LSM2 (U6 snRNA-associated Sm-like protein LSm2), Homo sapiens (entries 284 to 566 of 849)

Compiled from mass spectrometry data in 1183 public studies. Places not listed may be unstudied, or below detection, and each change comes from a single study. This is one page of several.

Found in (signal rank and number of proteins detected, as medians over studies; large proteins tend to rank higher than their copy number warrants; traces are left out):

OCI cells | no. 1200 of 2900 (1 study)
high-grade glioma | no. 1500 of 4600 (1 study)
AGS cells | no. 1600 of 5300 (3 studies, 1300 to 1900)
SNU-387 cells | no. 1700 of 6300 (2 studies, 1200 to 2200)
GAMG cells | no. 1800 of 7000 (2 studies, 1700 to 1900)
HUVEC | no. 1700 of 6500 (5 studies, 1100 to 2700)
CD34+ bone marrow cells | no. 1400 of 4100 (1 study)
Kasumi-1 cells | no. 1500 of 4500 (3 studies, 1100 to 2900)
mature monocyte-derived dendritic cells (Homo sapiens with human herpesvirus 2) | no. 1300 of 3800 (1 study)
DLD-1 cells | no. 1500 of 4600 (7 studies, 560 to 1900)
A549 cells (Homo sapiens with Severe acute respiratory syndrome coronavirus 2) | no. 1400 of 4100 (4 studies, 1100 to 1600)
anterior lens capsule | no. 1600 of 5500 (1 study)
MCF7-TR cells | no. 1200 of 3100 (1 study)
RD cells | no. 1900 of 7700 (2 studies, 760 to 3100)
Caki-2 cells | no. 1300 of 3300 (1 study)
HPAC cells | no. 1400 of 4300 (2 studies, 1400 to 1500)
U-87 MG cells | no. 1900 of 7900 (2 studies)
WaGa cells (Homo sapiens with Merkel cell polyomavirus) | no. 1400 of 4200 (1 study)
iPSC-derived neurons | no. 1800 of 6800 (6 studies, 330 to 4200)
adipose-derived stem cells | no. 1200 of 3100 (1 study)
stem cell-derived cerebral organoids | no. 1600 of 5600 (1 study)
JeKo-1 cells | no. 1600 of 5500 (1 study)
LS180 cells | no. 2300 of 11000 (1 study)
OVCAR-8 cells | no. 1700 of 6000 (3 studies, 910 to 3100)
MKL-1 cells (Homo sapiens with Merkel cell polyomavirus) | no. 1400 of 3900 (1 study)
22Rv1 cells | no. 1700 of 5600 (6 studies, 880 to 2300)
monocyte-derived mature dendritic cells (Homo sapiens with Human alphaherpesvirus 2) | no. 1400 of 3900 (1 study)
LUHMES cells | no. 1500 of 4700 (2 studies, 1500 to 1600)
WPMY-1 cells | no. 1200 of 3100 (1 study)
HepG2 cells | no. 1700 of 6200 (19 studies, middle half 1300 to 2000)
pancreatic duct-like organoids | no. 1600 of 5200 (2 studies, 1000 to 2200)
surgical drain fluid | no. 920 of 1700 (1 study)
skeletal muscle myotubes | no. 1300 of 3600 (1 study)
cerebral cortex | no. 1300 of 3300 (2 studies, 440 to 2100)
neuroepithelial stem cells | no. 1300 of 3200 (1 study)
Huh7 cells (Homo sapiens with Dengue virus) | no. 960 of 1800 (1 study)
SK-MEL-2 cells | no. 1800 of 6600 (1 study)
prostate cancer cells | no. 2100 of 8400 (2 studies, 1700 to 2400)
CD8+ T cell clones | no. 1200 of 2800 (1 study)
MDA-MB-436 cells | no. 920 of 1600 (1 study)
transplanted colon organoids | no. 1600 of 4700 (1 study)
rectal cancer | no. 1400 of 4000 (1 study)
BEAS-2B cells | no. 1600 of 5200 (2 studies, 1200 to 2100)
BLM cells | no. 2000 of 7700 (1 study)
293T cells (Homo sapiens with Severe acute respiratory syndrome coronavirus 2) | no. 2000 of 7600 (1 study)
paraganglioma | no. 1300 of 3500 (1 study)
Caki-1 cells | no. 1300 of 3400 (1 study)
MD55A3 cells | no. 2000 of 7700 (1 study)
HGEK-16 gingival keratinocytes (Homo sapiens with Aggregatibacter aphrophilus) | no. 1300 of 3300 (1 study)
myotubes | no. 1300 of 3500 (2 studies, 1200 to 1500)
fibroblasts (Homo sapiens with human cytomegalovirus) | no. 1900 of 6600 (1 study)
blood neutrophils | no. 1300 of 3500 (8 studies, middle half 1100 to 1600)
iPSC-derived neural stem cells (Homo sapiens with Zika virus) | no. 880 of 1500 (1 study)
iPSC-derived astrocytes (Homo sapiens with JC polyomavirus) | no. 2000 of 7600 (1 study)
HGEK-16 gingival keratinocytes (Homo sapiens with Aggregatibacter aphrophilus with Aggregatibacter actinomycetemcomitans) | no. 1300 of 3300 (1 study)
HL-60 cells | no. 1700 of 5500 (4 studies, 870 to 2800)
BJ-5ta cells | no. 1800 of 6400 (1 study)
cerebellum | no. 1400 of 3500 (4 studies, 1200 to 1900)
BxPC-3 cells | no. 1300 of 3300 (3 studies, 1300 to 1400)
iPSC-derived microglia | no. 1900 of 6500 (3 studies, 1400 to 2300)
tumor pericytes | no. 1700 of 5600 (1 study)
jejunal enterocytes | no. 1800 of 6200 (1 study)
skeletal muscle | no. 1200 of 2700 (6 studies, 440 to 2300)
macrophages | no. 1400 of 3900 (1 study)
activated CD4+ T cells | no. 1400 of 3400 (1 study)
dermal fibroblasts | no. 1800 of 5800 (7 studies, 930 to 2800)
PANC-1 and stellate cell co-culture | no. 1100 of 2200 (1 study)
PC-3 cells | no. 1900 of 6600 (8 studies, middle half 1400 to 2300)
SW48 cells | no. 1400 of 3400 (1 study)
HK-2 cells (Homo sapiens with Severe acute respiratory syndrome coronavirus 2) | no. 1500 of 4300 (1 study)
LPS141 cells | no. 1900 of 6600 (1 study)
alveolar type 2 epithelial cells | no. 1200 of 2600 (1 study)
MCF7 and T47D cells | no. 2000 of 7400 (1 study)
granulosa cells | no. 1600 of 4600 (3 studies, 1000 to 1800)
testis | no. 1500 of 3900 (2 studies, 1000 to 1900)
LGG275 astrocytoma cells | no. 1700 of 5300 (1 study)
luminal progenitor cells | no. 1800 of 5800 (1 study)
EBC-1 cells | no. 2000 of 7100 (1 study)
SK-OV-3 cells | no. 1600 of 4400 (4 studies, 1100 to 2600)
ME-1 cells | no. 1800 of 5800 (1 study)
CaOV3 cells | no. 1700 of 5000 (1 study)
SK-HEP-1 cells | no. 1400 of 3600 (1 study)
BT-474 cells | no. 1800 of 6100 (3 studies, 1100 to 2000)
EOL-1 cells | no. 1800 of 5900 (1 study)
semen | no. 1000 of 1800 (1 study)
BT-20 cells | no. 1900 of 6000 (2 studies, 620 to 3100)
MFM223 and MDA-MB-231 cells | no. 2000 of 6900 (1 study)
lung tumor | no. 1600 of 4700 (5 studies, 480 to 3800)
trophectoderm stem cells | no. 1300 of 3000 (1 study)
2102Ep cells | no. 1400 of 3200 (1 study)
MIA PaCa-2 cells | no. 1900 of 6100 (9 studies, middle half 1400 to 2900)
enteroids | no. 1900 of 6300 (1 study)
NLF cells | no. 1400 of 3600 (1 study)
pancreatic tumor | no. 2200 of 8200 (2 studies, 2000 to 2400)
OKF6/TERT1 cells | no. 1600 of 4100 (1 study)
NCI-H1975 cells | no. 1800 of 5500 (2 studies)
1411H cells | no. 1100 of 2100 (1 study)
SNU-423 cells | no. 2000 of 6600 (1 study)
ERα-CALUX cells | no. 1700 of 4700 (1 study)
gastric cancer cell lines | no. 2100 of 7500 (1 study)
MDA-MB-231 cells | no. 1700 of 4700 (33 studies, middle half 1300 to 2100)
medulla oblongata | no. 1300 of 2900 (1 study)
liver sinusoidal endothelial cells | no. 2000 of 6800 (1 study)
H226 cells | no. 1400 of 3100 (1 study)
RPTEC/TERT1 cells | no. 1300 of 2700 (1 study)
QH cells | no. 1500 of 3500 (1 study)
differentiated neurons | no. 1400 of 3200 (1 study)
trophectoderm-like cells | no. 2300 of 8600 (1 study)
ACHN cells | no. 1400 of 3400 (1 study)
HCT116 cells | no. 1800 of 5300 (31 studies, middle half 1200 to 2200)
A549 cells (Homo sapiens with Influenza A virus) | no. 2100 of 7100 (4 studies, 1300 to 3700)
K029A cells | no. 2000 of 6600 (1 study)
monocyte-derived macrophages | no. 1900 of 5700 (7 studies, 860 to 3700)
pancreatic stellate cells | no. 1300 of 2800 (2 studies, 900 to 1700)
ECRF24 cells | no. 1400 of 3300 (1 study)
pericytes | no. 2000 of 6500 (1 study)
iPSC-derived cardiac cells | no. 2000 of 6800 (1 study)
A549 cells | no. 2000 of 6500 (24 studies, middle half 1400 to 2400)
cerebral organoids | no. 1900 of 5700 (8 studies, middle half 690 to 2000)
H4 neuroglioma cells | no. 1500 of 3500 (1 study)
tumor interstitial fluid | no. 1200 of 2200 (1 study)
urinary bladder | no. 1700 of 4600 (1 study)
LN-229 cells | no. 1300 of 2900 (1 study)
cervical squamous cell carcinoma cells | no. 2000 of 6300 (1 study)
keratinocytes | no. 1600 of 4200 (5 studies, 820 to 2000)
H9 embryonic stem cells | no. 1700 of 4600 (1 study)
Huh1 cells | no. 1900 of 5900 (2 studies, 1400 to 2400)
cardiac organoids | no. 1800 of 5200 (2 studies, 1400 to 2200)
SK-N-SH cells (Homo sapiens with Severe acute respiratory syndrome coronavirus 2) | no. 1700 of 4600 (1 study)
epithelial cells | no. 1400 of 2900 (1 study)
colon mucosa | no. 1500 of 3700 (4 studies, 1400 to 2700)
organotypic epidermis | no. 2100 of 6700 (1 study)
DAOY cells | no. 2000 of 5900 (2 studies, 1700 to 2200)
mesangial cells | no. 2100 of 6800 (1 study)
endothelial colony forming cells | no. 2300 of 8300 (1 study)
NBL-S cells | no. 1600 of 3900 (1 study)
internal thoracic artery endothelial cells | no. 1400 of 3000 (1 study)
A673 cells | no. 2000 of 5900 (2 studies, 1800 to 2100)
glioma stem cells | no. 2400 of 8500 (2 studies, 1200 to 3600)
Ewing sarcoma cells | no. 2200 of 7300 (1 study)
cardiac endothelial cells | no. 2400 of 8400 (1 study)
HPDE cells | no. 1300 of 2500 (1 study)
451Lu cells | no. 1600 of 4000 (1 study)
SW480 and SW620 cells | no. 1600 of 3700 (1 study)
SQ20B cells | no. 1500 of 3200 (1 study)
bone marrow | no. 1600 of 3800 (2 studies, 840 to 2400)
LM2 cells | no. 2200 of 7400 (1 study)
bone marrow leukemic blasts | no. 1200 of 2200 (1 study)
lung | no. 1800 of 4700 (7 studies, 1200 to 2400)
HFFF2 cells (Homo sapiens with Human betaherpesvirus 5) | no. 2100 of 6800 (1 study)
NCI-H2030 cells | no. 2000 of 5600 (2 studies, 1900 to 2000)
MDA-MB-468 cells | no. 1900 of 5400 (4 studies, 1100 to 2300)
pancreatic tumor epithelium | no. 1500 of 3200 (1 study)
sperm | no. 1700 of 4000 (5 studies, 910 to 3200)
BeWo b30 cells | no. 1700 of 4000 (1 study)
iPSC-derived neuronal cells | no. 2300 of 7600 (1 study)
Huh7 cells (Homo sapiens with Severe acute respiratory syndrome coronavirus 2) | no. 2000 of 5900 (2 studies, 1900 to 2100)
Merkel cell carcinoma xenograft tumor (Homo sapiens with Mus musculus) | no. 2700 of 11000 (1 study)
thyroid | no. 1200 of 2200 (1 study)
H441 cells | no. 2300 of 7700 (2 studies, 1400 to 3200)
A549 cells (Homo sapiens with Simian adenovirus Y25 with Severe acute respiratory syndrome coronavirus 2) | no. 2100 of 6400 (1 study)
femoral artery | no. 1600 of 3600 (1 study)
pericytes (Homo sapiens with Human immunodeficiency virus 1 with Severe acute respiratory syndrome coronavirus 2) | no. 2100 of 6500 (1 study)
bone marrow reticulocytes | no. 1100 of 1700 (1 study)
cartilage chondrocytes | no. 1500 of 3100 (1 study)
HFFF-TERT fibroblasts | no. 2200 of 6900 (2 studies, 1800 to 2500)
HFFF-TERT fibroblasts (Homo sapiens with Vaccinia virus) | no. 2200 of 6900 (2 studies, 1900 to 2500)
SK-BR-3 cells | no. 1800 of 4500 (2 studies, 1600 to 2000)
DKFZ-BT40 cells | no. 2000 of 5600 (1 study)
MEL202 R625G-DEG cells | no. 2400 of 7900 (1 study)
SK-MEL-28 cells | no. 2200 of 7000 (2 studies, 1600 to 2900)
AC16 cells (Homo sapiens with Severe acute respiratory syndrome coronavirus 2) | no. 1800 of 4400 (1 study)
SUIT-2 cells | no. 1300 of 2300 (2 studies, 1200 to 1400)
low-grade serous ovarian carcinoma cell lines | no. 2000 of 5500 (1 study)
A549 cells (Homo sapiens with Human adenovirus C serotype 5) | no. 2000 of 5600 (1 study)
skull | no. 1700 of 4200 (2 studies, 1700 to 1800)
brain | no. 1900 of 4900 (4 studies, 810 to 2400)
BT-549 cells | no. 2000 of 5900 (4 studies, 1400 to 2600)
NALM-6 cells | no. 2400 of 8100 (1 study)
HSMM-C3 cells | no. 1700 of 4100 (1 study)
myoblasts | no. 1400 of 2700 (2 studies, 1100 to 1600)
HepAD38 cells | no. 1800 of 4400 (1 study)
gingival crevicular fluid (Homo sapiens with microbial community) | no. 1300 of 2500 (1 study)
bladder cancer cell lines | no. 1900 of 4900 (1 study)
intestinal epithelial cell monolayers | no. 2000 of 5500 (1 study)
synovial membrane | no. 2200 of 7000 (1 study)
colon | no. 1800 of 4400 (5 studies, 970 to 2900)
Caco-2 cells (Homo sapiens with Severe acute respiratory syndrome coronavirus 2) | no. 1900 of 5100 (4 studies, 1000 to 2800)
Huh7 cells (Homo sapiens with Zika virus) | no. 1200 of 1800 (1 study)
PL-21 cells | no. 2100 of 5700 (1 study)
MCF10A cells | no. 1600 of 3400 (9 studies, middle half 1200 to 1900)
OE19 cells | no. 1500 of 3200 (1 study)
MO3.13 cells | no. 1400 of 2600 (2 studies, 950 to 1800)
aortic endothelial cells | no. 2100 of 6100 (2 studies, 1500 to 2800)
colon organoids | no. 1600 of 3300 (3 studies, 640 to 2100)
CFPAC-1 cells | no. 1300 of 2200 (2 studies, 1200 to 1400)
SD-1 cells | no. 2100 of 5700 (1 study)
brainstem organoids | no. 1500 of 3000 (1 study)
Tig120 fibroblasts | no. 1600 of 3500 (1 study)
fibroblasts | no. 2100 of 5700 (6 studies, 1100 to 3300)
coronary artery smooth muscle cells | no. 1700 of 3600 (2 studies, 1600 to 1700)
A431/CCKBR cells | no. 1600 of 3500 (1 study)
colon goblet cells | no. 2300 of 6800 (1 study)
white matter | no. 2000 of 5200 (2 studies, 1500 to 2500)
HGEK-16 gingival keratinocytes | no. 1500 of 3100 (1 study)
cortical neurons | no. 1300 of 2200 (1 study)
A-498 cells | no. 2000 of 5300 (2 studies, 1500 to 2600)
dermal lymphatic endothelial cells | no. 1900 of 4600 (1 study)
U937 cells | no. 2100 of 5400 (6 studies, 450 to 2900)
neutrophils | no. 1600 of 3100 (4 studies, 1300 to 1800)
A549-ACE2 cells (Homo sapiens with Severe acute respiratory syndrome coronavirus 2) | no. 2100 of 5700 (3 studies, 1900 to 3000)
RCC4 cells | no. 2200 of 6300 (1 study)
Caco-2 cells | no. 1900 of 4500 (7 studies, 610 to 2600)
pericytes (Homo sapiens with Severe acute respiratory syndrome coronavirus 2) | no. 2300 of 6500 (1 study)
H1944 cells | no. 1500 of 2700 (1 study)
olfactory neuroepithelial cells | no. 1500 of 2900 (1 study)
OCI-AML2 cells | no. 2100 of 5200 (2 studies, 910 to 3200)
colorectal adenoma | no. 2100 of 5200 (2 studies, 1700 to 2400)
brain endothelial cells | no. 2600 of 8500 (1 study)
NCI-H838 cells | no. 1600 of 3100 (1 study)
prostate cancer organoids | no. 2400 of 7100 (1 study)
podocytes | no. 1400 of 2400 (1 study)
Huh7 cells (Homo sapiens with SARS coronavirus) | no. 2300 of 6500 (1 study)
cultured breast cell line | no. 2400 of 6900 (1 study)
infrarenal aorta | no. 1400 of 2300 (1 study)
LM3 cells | no. 2100 of 5300 (1 study)
cardiac fibroblasts | no. 1400 of 2400 (1 study)
C-28/I2 cells | no. 1800 of 3800 (1 study)
UMRC-2 cells | no. 1400 of 2400 (1 study)
KGN cells | no. 1900 of 4100 (3 studies, 1500 to 1900)
myoblasts (Homo sapiens with Zika virus) | no. 1700 of 3300 (1 study)
HCA2 fibroblasts | no. 1300 of 2000 (1 study)
appendix | no. 1300 of 2000 (1 study)
breast | no. 2200 of 5900 (3 studies, 1100 to 2300)
A549-ACE2 cells | no. 2200 of 5700 (3 studies, 1800 to 2500)
iPSC-derived retinal pigment epithelium | no. 2600 of 7600 (1 study)
KG-1 cells | no. 2300 of 6000 (1 study)
ARPE-19 cells | no. 2400 of 6600 (2 studies, 2000 to 2700)
PeTa cells | no. 1800 of 3700 (1 study)
endothelial cells | no. 1900 of 4300 (1 study)
brown adipocytes | no. 1600 of 3100 (1 study)
stem cell-derived cardiomyocyte aggregates | no. 1900 of 4000 (1 study)
KG-1a cells | no. 2300 of 6000 (1 study)
OMM2.5 cells | no. 1700 of 3400 (1 study)
ileum | no. 1800 of 3500 (1 study)
BT12 cells | no. 1400 of 2400 (1 study)
LNCaP AI cells | no. 2500 of 6700 (1 study)
astrocytes | no. 2100 of 4800 (2 studies, 1800 to 2400)
786-O cells | no. 1400 of 2200 (1 study)
left ventricle myocardium | no. 1600 of 2700 (2 studies, 1300 to 1800)
U251 cells | no. 2200 of 5400 (3 studies, 1600 to 2600)
LNCaP-abl cells | no. 1300 of 1900 (1 study)
SW480 cells | no. 2600 of 7200 (6 studies, 990 to 4000)
HFFF-TERT fibroblasts (Homo sapiens with Human betaherpesvirus 5) | no. 2500 of 7000 (2 studies, 2000 to 3000)
iPSC-derived astrocytes | no. 2500 of 6800 (4 studies, 1200 to 3700)
epidermal keratinocytes | no. 1800 of 3400 (2 studies, 1500 to 2000)
lymphoblastoid cells | no. 1800 of 3600 (2 studies, 1300 to 2400)
MRC-5 cells | no. 2100 of 4700 (2 studies, 1600 to 2500)
HepaRG cells | no. 1400 of 2200 (2 studies, 1300 to 1600)
RH36 cells | no. 2000 of 4300 (1 study)
UM-UC-3 cells | no. 2000 of 4100 (2 studies, 1800 to 2100)
skin | no. 1700 of 3200 (8 studies, middle half 1200 to 2000)
carotid atherosclerotic plaque | no. 2000 of 4400 (1 study)
astrocytes (Homo sapiens with Severe acute respiratory syndrome coronavirus 2) | no. 2300 of 5600 (1 study)
iPSC-derived myoblasts | no. 2300 of 5700 (1 study)
C1R cells | no. 1500 of 2200 (1 study)
Capan-2 cells | no. 1500 of 2400 (3 studies, 1400 to 3000)
ovarian clear cell carcinoma cells | no. 2400 of 6100 (1 study)
OECM-1 cells | no. 2500 of 6700 (1 study)
dermal microvascular endothelial cells | no. 2500 of 6700 (2 studies, 1900 to 3100)
circulating osteoprogenitor cells | no. 1600 of 2900 (1 study)
pheochromocytoma cells | no. 1900 of 3600 (1 study)
cytotrophoblast progenitor cells | no. 1700 of 2900 (1 study)
astrocytes (Homo sapiens with Human immunodeficiency virus 1 with Severe acute respiratory syndrome coronavirus 2) | no. 2300 of 5600 (1 study)
cultured adipocytes | no. 2400 of 6000 (1 study)
neural stem cell spheroids | no. 1600 of 2600 (1 study)
breast tumor | no. 2000 of 3900 (4 studies, 1000 to 3200)
liver endothelial cells | no. 2900 of 8400 (1 study)
mature monocyte-derived dendritic cells (Homo sapiens with human herpesvirus 1) | no. 1900 of 3800 (1 study)
BJ fibroblasts | no. 1600 of 2500 (1 study)
kidney cortex | no. 2500 of 6200 (1 study)
SKM-1 cells | no. 2500 of 6000 (1 study)
hESC-derived organoids | no. 2700 of 7200 (1 study)